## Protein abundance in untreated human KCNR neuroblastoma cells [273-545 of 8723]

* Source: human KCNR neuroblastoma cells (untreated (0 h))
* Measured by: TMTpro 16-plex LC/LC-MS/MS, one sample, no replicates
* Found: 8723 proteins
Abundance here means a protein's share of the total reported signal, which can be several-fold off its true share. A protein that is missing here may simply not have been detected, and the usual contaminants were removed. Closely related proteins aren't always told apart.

273. DDX5 Probable ATP-dependent RNA helicase DDX5 [P17844]	0.063%
274. IMMT MICOS complex subunit MIC60 [Q16891]	0.063%
275. MTHFD1 C-1-tetrahydrofolate synthase, cytoplasmic [F5H2F4]	0.063%
276. CACYBP Calcyclin-binding protein [Q9HB71]	0.063%
277. PSIP1 PC4 and SFRS1-interacting protein [O75475]	0.062%
278. I6TRR8 SND1-BRAF fusion	0.062%
279. EML4 Echinoderm microtubule-associated protein-like 4 [B5MBZ0]	0.062%
280. POTEKP Putative beta-actin-like protein 3 [Q9BYX7]	0.061%
281. SRSF2 Serine/arginine-rich splicing factor 2 [Q01130]	0.06%
282. RPS4Y2 Small ribosomal subunit protein eS4, Y isoform 2 [Q8TD47]	0.06%
283. B4DVJ0 Glucose-6-phosphate isomerase	0.06%
284. GDI2 Rab GDP dissociation inhibitor beta [P50395]	0.06%
285. BSG Basigin [P35613]	0.06%
286. GPI Glucose-6-phosphate isomerase [P06744]	0.06%
287. MAP1LC3B2 Microtubule-associated protein 1 light chain 3 beta 2 [A6NCE7]	0.059%
288. PRDX6 Peroxiredoxin-6 [P30041]	0.059%
289. PSMC2 26S proteasome regulatory subunit 7 [P35998]	0.059%
290. NASP Nuclear autoantigenic sperm protein [P49321]	0.059%
291. MCM5 DNA replication licensing factor MCM5 [P33992]	0.059%
292. EIF4A3 Eukaryotic initiation factor 4A-III [P38919]	0.059%
293. HNRNPR Heterogeneous nuclear ribonucleoprotein R [O43390]	0.058%
294. KPNB1 Importin subunit beta-1 [Q14974]	0.058%
295. TPM1 Tropomyosin alpha-1 chain [B7Z596]	0.058%
296. VDAC1 Non-selective voltage-gated ion channel VDAC1 [P21796]	0.057%
297. SAFB Scaffold attachment factor B1 [Q15424]	0.057%
298. EZR Ezrin [P15311]	0.057%
299. ALDH1A2 Retinal dehydrogenase 2 [O94788]	0.057%
300. PABPC1 Polyadenylate-binding protein 1 [P11940]	0.056%
301. PSPC1 Paraspeckle component 1 [Q8WXF1]	0.056%
302. STMN1 Stathmin [P16949]	0.056%
303. UBA1 Ubiquitin-like modifier-activating enzyme 1 [P22314]	0.055%
304. SMC1A Structural maintenance of chromosomes protein 1A [Q14683]	0.055%
305. DHX9 ATP-dependent RNA helicase A [Q08211]	0.055%
306. RPS18 Small ribosomal subunit protein uS13 [P62269]	0.055%
307. RANBP1 Ran-specific GTPase-activating protein [P43487]	0.055%
308. B4DX78 RNA helicase	0.054%
309. SAP18 Histone deacetylase complex subunit SAP18 [O00422]	0.054%
310. ACLY ATP-citrate (pro-S-)-lyase [Q4LE36]	0.054%
311. MDH1 Malate dehydrogenase, cytoplasmic [P40925]	0.054%
312. EIF4A1 Eukaryotic initiation factor 4A-I [P60842]	0.054%
313. ALDH18A1 Delta-1-pyrroline-5-carboxylate synthase [P54886]	0.053%
314. SRSF8 Serine/arginine-rich splicing factor 8 [Q9BRL6]	0.053%
315. EIF4A2 Eukaryotic initiation factor 4A-II [Q14240]	0.053%
316. ACP1 Low molecular weight phosphotyrosine protein phosphatase [P24666]	0.053%
317. NEFM Neurofilament medium polypeptide [P07197]	0.053%
318. ETFB Electron transfer flavoprotein subunit beta [P38117]	0.053%
319. PDIA3 Protein disulfide-isomerase A3 [P30101]	0.053%
320. TOP1 DNA topoisomerase 1 [P11387]	0.053%
321. NCAM1 Neural cell adhesion molecule 1 [P13591]	0.053%
322. SRSF7 Serine/arginine-rich splicing factor 7 [Q16629]	0.053%
323. SRSF1 Serine/arginine-rich splicing factor 1 [Q07955]	0.053%
324. TOP2B DNA topoisomerase 2-beta [Q02880]	0.053%
325. RAD23A UV excision repair protein RAD23 homolog A [P54725]	0.053%
326. PDS5B Sister chromatid cohesion protein PDS5 homolog B [Q9NTI5]	0.053%
327. RPS14 Small ribosomal subunit protein uS11 [P62263]	0.053%
328. SEPTIN7 Septin-7 [Q16181]	0.052%
329. TCP1 T-complex protein 1 subunit alpha [P17987]	0.052%
330. HDGF Hepatoma-derived growth factor [P51858]	0.052%
331. UQCRB Cytochrome b-c1 complex subunit 7 [P14927]	0.052%
332. RDX Radixin [P35241]	0.052%
333. DDX18 ATP-dependent RNA helicase DDX18 [Q9NVP1]	0.052%
334. RAB11A Ras-related protein Rab-11A [P62491]	0.052%
335. PRDX5 Peroxiredoxin-5, mitochondrial [P30044]	0.052%
336. PABPC4 Polyadenylate-binding protein 4 [Q13310]	0.052%
337. MCM3 DNA replication licensing factor MCM3 [P25205]	0.052%
338. KIF5B Kinesin-1 heavy chain [P33176]	0.051%
339. TUBAL3 Tubulin alpha chain-like 3 [A6NHL2]	0.051%
340. RPN1 Dolichyl-diphosphooligosaccharide--protein glycosyltransferase subunit 1 [P04843]	0.051%
341. RPL31 Large ribosomal subunit protein eL31 [P62899]	0.051%
342. DDB1 DNA damage-binding protein 1 [Q16531]	0.051%
343. COX5B Cytochrome c oxidase subunit 5B, mitochondrial [P10606]	0.051%
344. PDIA6 Protein disulfide-isomerase A6 [Q15084]	0.051%
345. SEPTIN9 Septin-9 [Q9UHD8]	0.05%
346. EFTUD2 116 kDa U5 small nuclear ribonucleoprotein component [Q15029]	0.05%
347. B4DFH6 cDNA FLJ52536, highly similar to Tubulin beta-4 chain	0.05%
348. SNRNP200 U5 small nuclear ribonucleoprotein 200 kDa helicase [O75643]	0.05%
349. CRMP1 Dihydropyrimidinase-related protein 1 [Q14194]	0.05%
350. HNRNPAB Heterogeneous nuclear ribonucleoprotein A/B [Q99729]	0.05%
351. RPS10 Small ribosomal subunit protein eS10 [P46783]	0.05%
352. RPL8 Large ribosomal subunit protein uL2 [P62917]	0.05%
353. U2AF2 Splicing factor U2AF 65 kDa subunit [P26368]	0.05%
354. TOP2A DNA topoisomerase 2-alpha [P11388]	0.05%
355. PAFAH1B3 Platelet-activating factor acetylhydrolase IB subunit alpha1 [Q15102]	0.05%
356. SPTAN1 Spectrin alpha chain, non-erythrocytic 1 [Q13813]	0.05%
357. RPL9 Large ribosomal subunit protein uL6 [P32969]	0.049%
358. BCAT1 Branched-chain-amino-acid aminotransferase, cytosolic [P54687]	0.049%
359. DYNC1H1 Cytoplasmic dynein 1 heavy chain 1 [Q14204]	0.049%
360. HSD17B10 3-hydroxyacyl-CoA dehydrogenase type-2 [Q99714]	0.049%
361. PSMA2 Proteasome subunit alpha type-2 [P25787]	0.049%
362. CCT3 T-complex protein 1 subunit gamma [P49368]	0.049%
363. MCM4 DNA replication licensing factor MCM4 [P33991]	0.049%
364. SYNCRIP Heterogeneous nuclear ribonucleoprotein Q [O60506]	0.049%
365. RBBP4 Histone-binding protein RBBP4 [Q09028]	0.048%
366. TUBB6 Tubulin beta-6 chain [Q9BUF5]	0.048%
367. YBX2 Y-box-binding protein 2 [Q9Y2T7]	0.048%
368. RAD23B UV excision repair protein RAD23 homolog B [P54727]	0.048%
369. XPNPEP1 Xaa-Pro aminopeptidase 1 [Q9NQW7]	0.048%
370. HYOU1 Hypoxia up-regulated protein 1 [Q9Y4L1]	0.048%
371. FEN1 Flap endonuclease 1 [P39748]	0.048%
372. RRP9 U3 small nucleolar RNA-interacting protein 2 [O43818]	0.047%
373. RPS6 Small ribosomal subunit protein eS6 [P62753]	0.047%
374. HSPH1 Heat shock protein 105 kDa [Q92598]	0.047%
375. FUBP1 Far upstream element-binding protein 1 [Q96AE4]	0.047%
376. RPL23A Large ribosomal subunit protein uL23 [P62750]	0.047%
377. MYH9 Myosin-9 [P35579]	0.047%
378. DSTYK Dual serine/threonine and tyrosine protein kinase [Q6XUX3]	0.047%
379. XPNPEP3 Xaa-Pro aminopeptidase 3 [Q9NQH7]	0.047%
380. PSMB6 Proteasome subunit beta type-6 [P28072]	0.047%
381. SNU13 Ribonucloprotein [A0A3B3IUA2]	0.047%
382. NAP1L1 Nucleosome assembly protein 1-like 1 [P55209]	0.047%
383. HNRNPL Heterogeneous nuclear ribonucleoprotein L [P14866]	0.046%
384. RPL17 Large ribosomal subunit protein uL22 [P18621]	0.046%
385. SRSF9 Serine/arginine-rich splicing factor 9 [Q13242]	0.046%
386. RBM14 RNA-binding protein 14 [Q96PK6]	0.046%
387. PRPS1 Ribose-phosphate pyrophosphokinase 1 [P60891]	0.046%
388. KIF21A Kinesin-like protein KIF21A [Q7Z4S6]	0.046%
389. PRDX4 Peroxiredoxin-4 [Q13162]	0.046%
390. TPM4 Tropomyosin alpha-4 chain [P67936]	0.046%
391. PRKCA Protein kinase C alpha type [P17252]	0.046%
392. TFRC Transferrin receptor protein 1 [P02786]	0.046%
393. IMPDH2 Inosine-5'-monophosphate dehydrogenase 2 [P12268]	0.046%
394. CRABP2 Cellular retinoic acid-binding protein 2 [P29373]	0.046%
395. ACAA2 3-ketoacyl-CoA thiolase, mitochondrial [P42765]	0.045%
396. GANAB Neutral alpha-glucosidase AB [Q14697]	0.045%
397. EPRS1 Bifunctional glutamate/proline--tRNA ligase [P07814]	0.045%
398. B4DKP9 cDNA FLJ58012, moderately similar to Eukaryotic initiation factor 4A-I	0.045%
399. PTGES3 Prostaglandin E synthase 3 [Q15185]	0.045%
400. CSE1L Exportin-2 [P55060]	0.045%
401. B4DIJ6 cDNA FLJ54033, highly similar to Spliceosome RNA helicase Bat1	0.044%
402. CCT5 T-complex protein 1 subunit epsilon [P48643]	0.044%
403. YBX1 Y-box-binding protein 1 [P67809]	0.044%
404. RPL37 Large ribosomal subunit protein eL37 [P61927]	0.044%
405. DDX21 Nucleolar RNA helicase 2 [Q9NR30]	0.044%
406. CCT2 T-complex protein 1 subunit beta [P78371]	0.044%
407. SUPT16H FACT complex subunit SPT16 [Q9Y5B9]	0.044%
408. FLNB Filamin-B [O75369]	0.044%
409. SRSF3 Serine/arginine-rich splicing factor 3 [P84103]	0.043%
410. SLC25A3 Solute carrier family 25 member 3 [Q00325]	0.043%
411. NUMA1 Nuclear mitotic apparatus protein 1 [Q14980]	0.043%
412. SMARCA5 SWI/SNF-related matrix-associated actin-dependent regulator of chromatin subfamily A member 5 [O60264]	0.043%
413. RPL24 Large ribosomal subunit protein eL24 [P83731]	0.043%
414. RPS4Y1 Small ribosomal subunit protein eS4, Y isoform 1 [P22090]	0.043%
415. NUDC Nuclear migration protein nudC [Q9Y266]	0.043%
416. SEPTIN2 Septin-2 [Q15019]	0.043%
417. COX6B1 Cytochrome c oxidase subunit 6B1 [P14854]	0.043%
418. B4DTB1 cDNA FLJ52936, weakly similar to Tropomyosin alpha-4 chain	0.043%
419. CKAP4 Cytoskeleton-associated protein 4 [Q07065]	0.043%
420. VIM Vimentin [P08670]	0.042%
421. FXR1 RNA-binding protein FXR1 [P51114]	0.042%
422. SARS1 Serine--tRNA ligase, cytoplasmic [P49591]	0.042%
423. KRT7 Keratin, type II cytoskeletal 7 [P08729]	0.042%
424. UBE2M NEDD8-conjugating enzyme Ubc12 [P61081]	0.042%
425. DCX Neuronal migration protein doublecortin [O43602]	0.042%
426. SUB1 Activated RNA polymerase II transcriptional coactivator p15 [P53999]	0.042%
427. B4DMD1 cDNA FLJ53360, highly similar to Heterogeneous nuclear ribonucleoprotein R	0.042%
428. ESD S-formylglutathione hydrolase [P10768]	0.042%
429. AARS1 Alanine--tRNA ligase, cytoplasmic [P49588]	0.042%
430. KRT8 Keratin, type II cytoskeletal 8 [P05787]	0.042%
431. MCM7 DNA replication licensing factor MCM7 [P33993]	0.042%
432. CANX Calnexin [P27824]	0.042%
433. CCAR2 Cell cycle and apoptosis regulator protein 2 [Q8N163]	0.042%
434. FHL1 Four and a half LIM domains protein 1 [Q13642]	0.042%
435. PFDN5 Prefoldin subunit 5 [Q99471]	0.042%
436. UBE2M_59070068_290aa	0.041%
437. MARS1 Methionine--tRNA ligase, cytoplasmic [P56192]	0.041%
438. PSMC5 26S proteasome regulatory subunit 8 [P62195]	0.041%
439. B7Z5V0 cDNA FLJ53647, highly similar to Four and a half LIM domains protein 1	0.041%
440. PRKCSH Glucosidase 2 subunit beta [K7ELL7]	0.041%
441. uc002gyy.3 Protein UBBP4	0.041%
442. KHDRBS2 KH domain-containing, RNA-binding, signal transduction-associated protein 2 [Q5VWX1]	0.041%
443. EIF3C Eukaryotic translation initiation factor 3 subunit C [Q99613]	0.041%
444. BLVRA Biliverdin reductase A [P53004]	0.04%
445. RPS8 Small ribosomal subunit protein eS8 [P62241]	0.04%
446. IDH2 Isocitrate dehydrogenase [NADP], mitochondrial [P48735]	0.04%
447. STIP1 Stress-induced-phosphoprotein 1 [P31948]	0.04%
448. DNAJA2 DnaJ homolog subfamily A member 2 [O60884]	0.04%
449. PPP1CC Serine/threonine-protein phosphatase PP1-gamma catalytic subunit [P36873]	0.04%
450. RRP12 RRP12-like protein [Q5JTH9]	0.04%
451. KHSRP Far upstream element-binding protein 2 [Q92945]	0.04%
452. DES Desmin [P17661]	0.04%
453. ACO2 Aconitate hydratase, mitochondrial [A2A274]	0.04%
454. ACAT2 Acetyl-CoA acetyltransferase, cytosolic [Q9BWD1]	0.039%
455. TSN Translin [Q15631]	0.039%
456. FAU Ubiquitin-like FUBI-ribosomal protein eS30 fusion protein [P62861]	0.039%
457. PDHB Pyruvate dehydrogenase E1 component subunit beta, mitochondrial [P11177]	0.039%
458. HADHB Trifunctional enzyme subunit beta, mitochondrial [P55084]	0.039%
459. HADH Hydroxyacyl-coenzyme A dehydrogenase, mitochondrial [Q16836]	0.039%
460. EIF3I Eukaryotic translation initiation factor 3 subunit I [Q13347]	0.039%
461. ALDH7A1 Alpha-aminoadipic semialdehyde dehydrogenase [P49419]	0.039%
462. RPL29 Large ribosomal subunit protein eL29 [P47914]	0.039%
463. CKB Creatine kinase B-type [P12277]	0.039%
464. RCC2 Protein RCC2 [Q9P258]	0.038%
465. CCT4 T-complex protein 1 subunit delta [P50991]	0.038%
466. LARS1 Leucine--tRNA ligase, cytoplasmic [Q9P2J5]	0.038%
467. ATP2A2 Sarcoplasmic/endoplasmic reticulum calcium ATPase 2 [P16615]	0.038%
468. FARSB Phenylalanine--tRNA ligase beta subunit [Q9NSD9]	0.038%
469. RPL10 Large ribosomal subunit protein uL16 [P27635]	0.038%
470. RAD50 DNA repair protein RAD50 [Q92878]	0.038%
471. HK1 Hexokinase-1 [P19367]	0.038%
472. ATP6V1A V-type proton ATPase catalytic subunit A [P38606]	0.038%
473. MAP4 Microtubule-associated protein [E7EVA0]	0.038%
474. GSTP1 Glutathione S-transferase P [P09211]	0.038%
475. CAND1 Cullin-associated NEDD8-dissociated protein 1 [Q86VP6]	0.038%
476. HNRNPH2 Heterogeneous nuclear ribonucleoprotein H2 [P55795]	0.038%
477. NAMPT Nicotinamide phosphoribosyltransferase [P43490]	0.038%
478. UBE2I SUMO-conjugating enzyme UBC9 [P63279]	0.037%
479. MAT2A S-adenosylmethionine synthase isoform type-2 [P31153]	0.037%
480. RUVBL1 RuvB-like 1 [Q9Y265]	0.037%
481. RALY RNA-binding protein Raly [Q9UKM9]	0.037%
482. NPEPPS Puromycin-sensitive aminopeptidase [P55786]	0.036%
483. PRPH Peripherin [P41219]	0.036%
484. BTF3 Transcription factor BTF3 [P20290]	0.036%
485. RPS24 Small ribosomal subunit protein eS24 [P62847]	0.036%
486. ATP6V1B2 V-type proton ATPase subunit B, brain isoform [P21281]	0.036%
487. SRI Sorcin [P30626]	0.036%
488. MCM2 DNA replication licensing factor MCM2 [P49736]	0.036%
489. SSB Lupus La protein [P05455]	0.036%
490. RPL27A Large ribosomal subunit protein uL15 [P46776]	0.035%
491. IDH1 Isocitrate dehydrogenase [NADP] cytoplasmic [O75874]	0.035%
492. EEF1D Elongation factor 1-delta [P29692]	0.035%
493. B4DHX4 Rab GDP dissociation inhibitor	0.035%
494. VDAC3 Non-selective voltage-gated ion channel VDAC3 [Q9Y277]	0.035%
495. GDI1 Rab GDP dissociation inhibitor alpha [P31150]	0.035%
496. HDGFL2 Hepatoma-derived growth factor-related protein 2 [Q7Z4V5]	0.035%
497. ACSL3 Fatty acid CoA ligase Acsl3 [O95573]	0.035%
498. SLIRP SRA stem-loop-interacting RNA-binding protein, mitochondrial [Q9GZT3]	0.035%
499. NSUN2 RNA cytosine C(5)-methyltransferase NSUN2 [Q08J23]	0.035%
500. EIF3A Eukaryotic translation initiation factor 3 subunit A [Q14152]	0.035%
501. SUCLA2 Succinate--CoA ligase [ADP-forming] subunit beta, mitochondrial [Q9P2R7]	0.035%
502. PCMT1 Protein-L-isoaspartate(D-aspartate) O-methyltransferase [P22061]	0.035%
503. ARPC2 Actin-related protein 2/3 complex subunit 2 [O15144]	0.035%
504. ACSL4 Long-chain-fatty-acid--CoA ligase 4 [O60488]	0.035%
505. DHX30 ATP-dependent RNA helicase DHX30 [Q7L2E3]	0.034%
506. PDIA4 Protein disulfide-isomerase A4 [P13667]	0.034%
507. PSAT1 Phosphoserine aminotransferase [Q9Y617]	0.034%
508. IPO9 Importin-9 [Q96P70]	0.034%
509. UBTF Nucleolar transcription factor 1 [P17480]	0.034%
510. B4DVK5 DNA helicase	0.034%
511. ATP5F1C ATP synthase F(1) complex subunit gamma, mitochondrial [P36542]	0.034%
512. DLD Dihydrolipoyl dehydrogenase, mitochondrial [P09622]	0.034%
513. ENO2 Gamma-enolase [P09104]	0.034%
514. GOT1 Aspartate aminotransferase, cytoplasmic [P17174]	0.034%
515. ALYREF THO complex subunit 4 [Q86V81]	0.034%
516. SF3B2 Splicing factor 3B subunit 2 [Q13435]	0.034%
517. TCEA1 Transcription elongation factor A protein 1 [P23193]	0.034%
518. U2SURP U2 snRNP-associated SURP motif-containing protein [O15042]	0.034%
519. ACTN4 Alpha-actinin-4 [O43707]	0.034%
520. PSAP Prosaposin [P07602]	0.034%
521. CALM2 Calmodulin-2 [P0DP24]	0.033%
522. UBE2N Ubiquitin-conjugating enzyme E2 N [P61088]	0.033%
523. B4DM78 cDNA FLJ58199, highly similar to Fragile X mental retardation syndrome-related protein 1	0.033%
524. NUP93 Nuclear pore complex protein Nup93 [Q8N1F7]	0.033%
525. CIAPIN1 Anamorsin [Q6FI81]	0.033%
526. hCG_2005638 HCG2005638, isoform CRA_c [B4DP52]	0.033%
527. ACOT7 Cytosolic acyl coenzyme A thioester hydrolase [O00154]	0.033%
528. GNAI1 Guanine nucleotide-binding protein G(i) subunit alpha-1 [P63096]	0.033%
529. TMX1 Thioredoxin-related transmembrane protein 1 [Q9H3N1]	0.033%
530. NOVA2 RNA-binding protein Nova-2 [Q9UNW9]	0.032%
531. CAP2 Adenylyl cyclase-associated protein 2 [P40123]	0.032%
532. NNT NAD(P) transhydrogenase, mitochondrial [Q13423]	0.032%
533. PHYHIPL Phytanoyl-CoA hydroxylase-interacting protein-like [Q96FC7]	0.032%
534. BZW2 eIF5-mimic protein 1 [Q9Y6E2]	0.032%
535. RPL10A Large ribosomal subunit protein uL1 [P62906]	0.032%
536. PSMC1 26S proteasome regulatory subunit 4 [P62191]	0.032%
537. HDAC2 Histone deacetylase 2 [Q92769]	0.032%
538. MSH2 DNA mismatch repair protein Msh2 [P43246]	0.032%
539. PPID Peptidyl-prolyl cis-trans isomerase D [Q08752]	0.032%
540. LSM2 U6 snRNA-associated Sm-like protein LSm2 [Q9Y333]	0.031%
541. PAICS Bifunctional phosphoribosylaminoimidazole carboxylase/phosphoribosylaminoimidazole succinocarboxamide synthetase [P22234]	0.031%
542. PSMC4 26S proteasome regulatory subunit 6B [P43686]	0.031%
543. SMARCA4 SWI/SNF-related matrix-associated actin-dependent regulator of chromatin subfamily A member 4 [P51532]	0.031%
544. TOP1MT DNA topoisomerase I, mitochondrial [Q969P6]	0.031%
545. GNB4 Guanine nucleotide-binding protein subunit beta-4 [Q9HAV0]	0.031%